## DPYD – Dihydropyrimidine dehydrogenase [NADP(+)] in Bos taurus

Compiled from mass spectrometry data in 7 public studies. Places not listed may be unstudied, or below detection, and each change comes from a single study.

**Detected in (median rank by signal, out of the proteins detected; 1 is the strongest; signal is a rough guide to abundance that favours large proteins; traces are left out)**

* kidney	no. 130 of 5200 (1 study)
* liver	no. 150 of 720 (1 study)
* arcuate nucleus	no. 1500 of 4300 (1 study)
* submandibular gland	no. 1400 of 3100 (1 study)
* anterior pituitary	no. 1600 of 3800 (1 study)
* testis	no. 3000 of 4400 (1 study)

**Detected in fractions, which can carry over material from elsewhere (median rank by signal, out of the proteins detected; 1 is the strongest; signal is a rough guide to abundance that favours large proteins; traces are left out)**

* fetal bovine serum, small extracellular vesicles	no. 120 of 800 (1 study)